**Methanococcus maripaludis mch, Methenyltetrahydromethanopterin cyclohydrolase**

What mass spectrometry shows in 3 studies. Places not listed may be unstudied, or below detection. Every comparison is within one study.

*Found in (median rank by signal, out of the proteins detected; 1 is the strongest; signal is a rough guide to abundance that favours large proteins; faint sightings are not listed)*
* cultured cells | rank 57 of 730 (3 studies, 55 to 92)
* cultured cells (Methanococcus maripaludis with Desulfovibrio vulgaris) | rank 210 of 3000 (1 study)

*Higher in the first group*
* syntrophic coculture of Methanococcus maripaludis and Desulfovibrio vulgaris; HR2 coculture sample 300 vs ancestral coculture: 1.7x (n=5)